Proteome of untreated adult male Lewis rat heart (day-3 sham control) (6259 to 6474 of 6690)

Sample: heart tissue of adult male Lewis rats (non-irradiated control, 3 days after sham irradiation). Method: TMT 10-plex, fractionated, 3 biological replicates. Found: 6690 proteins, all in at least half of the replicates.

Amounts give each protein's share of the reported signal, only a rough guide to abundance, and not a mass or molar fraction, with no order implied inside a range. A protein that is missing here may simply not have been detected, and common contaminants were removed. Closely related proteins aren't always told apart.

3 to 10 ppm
Ahdc1; Arid4a; Atg10; Bnip3l; Ccdc102a; Ccl21; Cdh19; Cenpb; Chlsn.
Cnot7; Col16a1; Col2a1; Cplx2; Crtc3; Ctu2; Cxxc1; Dkk3; Dmxl2.
Dph2; Dtnbp1; Ebag9; Edem3; Egfl7; Eipr1; Elmsan1; Eya3; Fdft1.
Fer; Fkbpl; Fmn1; Fuk; Fzd1; G6pc3; Gata4; Gdap1; Gfra2.
Gtf2b; Gtf3c3; Hpgds; Hspa1l; Icam1; Ints14; Irgm2; Kcnh2; Klhdc3.
Uncharacterized protein (M0R7I5); Med17; Med20; Mgp; Mthfsd; Naa38; Nab1; Ncor2; Ns5atp4-ps3.
Nudt14; Pak6; Pde6d; Pdzrn3; Phf3; Phyhd1; Plscr1; Pphln1; Ppp1r37.
Rassf8; Rbm28; Rbm33; Rflnb; Rgcc; RGD1564541; Rgs10; Rnf25; Rrp1.
Rsrc1; Sbk1; Sept6; Sh3tc1; Slc22a23; Slc25a17; Smad3; Sppl2b; Stk4.
Tbxas1; Tle4; Tmem165; Tmem94; Tmtc4; Trim26; Trim65; Ttc9; Tubgcp4.
Tusc2; Usp30; Usp38; Vamp4; Wdtc1; Xaf1; Znf768.

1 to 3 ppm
AABR07037995.1; Abca2; Abcc10; Acsl3; Actr8; Arel1; Arhgap27; Arhgap42.
Arhgap45; Asb1; Atg14; Bmper; Brd8; Brpf1; Bud23; Cadm2.
Ccl9; Cd5l; Cdan1; Cdk5rap2; Cfhr4; Cfp; Chchd1; Cnksr1.
Commd3; Commd5; Csnk1e; Ddr2; Dennd5a; Dhcr7; Dhrs3; Epha2.
Ercc5; Ext1; Uncharacterized protein (F1LXY6); F3; Fbxl18; Fyb1; Glb1l2; Gls.
Gmpr2; Gria1; Gxylt1; Hs2st1; Hspb11; Iffo1; Ip6k1; Josd2.
Khdc4; Kpna5; Ksr1; Kxd1; Lnx1; LOC100911196; LOC100912534; Ltbp2.
Mcrs1; Mfsd1; Mphosph8; Mpo; Mtfr1; Mtmr14; Nbr1; Nefh.
Nfat5; Nfatc2ip; Npr1; Nudt1; Pacc1; Pard3; Parg; Paxbp1.
Pcdhgc3; Pcsk1n; Pdcd2; Pde7b; Penk; Plekha4; Pten; Dermcidin (Q71DI1).
Ranbp9; Rbks; Rhd; Rpl7l1; RT1.S3; Rxrb; Samd1; Sde2.
Selenoi; Serinc3; Sgpp1; Sigmar1; Slc25a38; Srbd1; Ssh2; Stim2.
Stk16; Sytl4; Szt2; Tec; Thsd1; Tmem192; Tmem51; Tnfaip3.
Tor4a; Tp53bp2; Trpm4; Trpv2; Txlng; Vps54; Wdr53; Wdr74.
Wdr81; Wfdc1; Yrdc; Zc3h7a; Zfp483; Zfp691; Zmym4.